## Polar metabolites in human SEM leukemia cells carrying Cas9, a control intergenic sgRNA and eGFP

SEM is a human B-cell acute lymphoblastic leukemia cell line. These cells carry Cas9 and a guide RNA aimed at an intergenic site, so nothing is knocked out, and they stably express eGFP. They serve as the control arm of a study on SLC31A1, the main cell-surface copper importer. Cells grown in RPMI-1640 with 10% fetal bovine serum were extracted in cold methanol, and polar metabolites were measured by HILIC LC-MS.

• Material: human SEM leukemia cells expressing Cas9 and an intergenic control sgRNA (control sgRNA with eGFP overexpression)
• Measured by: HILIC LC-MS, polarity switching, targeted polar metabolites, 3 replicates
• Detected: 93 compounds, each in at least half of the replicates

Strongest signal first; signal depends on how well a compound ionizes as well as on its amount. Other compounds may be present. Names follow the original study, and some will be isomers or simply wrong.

rank,compound
1,Phosphocholine
2,Glycerophosphocholine
3,Proline
4,Betaine
5,Glutamine
6,Glutamic acid
7,Glyceric acid
8,Creatine
9,Isoleucine
10,Leucine
11,Histidine
12,Lactic acid
13,Glutathione
14,Citric acid
15,Methionine
16,Threonine
17,Carnitine
18,ATP
19,Malic acid
20,Taurine
21,Asparagine
22,Tyrosine
23,S-Adenosylmethionine
24,Valine
25,CAR 4:0
26,Creatinine
27,CAR 2:0
28,Palmitic acid
29,GABA
30,Alanine
31,Tryptophan
32,NAD+
33,UTP
34,Nicotinamide
35,Pyridoxine
36,Serine
37,2-Oxoglutaric acid
38,trans-Urocanic acid
39,Aspartic acid
40,CTP
41,Fumaric acid
42,beta-Alanine
43,UDP-GlcNAc
44,3-Methyl-2-oxovaleric acid
45,GTP
46,Asymmetric dimethylarginine
47,Succinic acid
48,Ornithine
49,Argininosuccinic acid
50,Citrulline
51,DHAP or Glyceraldehyde 3-phosphate
52,Glutathione disulfide
53,Pipecolic acid
54,S-Adenosylhomocysteine
55,5'-Methylthioadenosine
56,N-Acetylglutamic acid
57,CAR 3:0
58,AMP
59,UDP
60,NADH
61,Cystathionine
62,Acetyl-CoA
63,2-Aminoadipic acid
64,Mannose
65,dTMP
66,GDP
67,Hypotaurine
68,Uric acid
69,Fructose 6-phosphate or Glucose 1-phosphate
70,Ureidosuccinic acid
71,Phosphoethanolamine
72,Xanthine
73,Homocitrulline
74,Sorbitol
75,Saccharopine
76,Sedoheptulose 7-phosphate
77,NADPH
78,CDP
79,NADP+
80,FAD
81,3-Phosphoglyceric acid
82,Phosphocreatine
83,Phosphoenolpyruvic acid
84,UMP
85,CDP-choline
86,"Fructose 1,6-bisphosphate"
87,dATP
88,dTTP
89,N-Formylmethionine
90,IMP
91,Dihydroorotic acid
92,GMP
93,dCTP

Phosphocholine and glycerophosphocholine, both intermediates of phosphatidylcholine synthesis and turnover, give the largest signals, followed by proline, betaine and glutamine. Peak areas depend on how well each compound ionizes, so the ranking across different compounds only roughly follows their concentrations.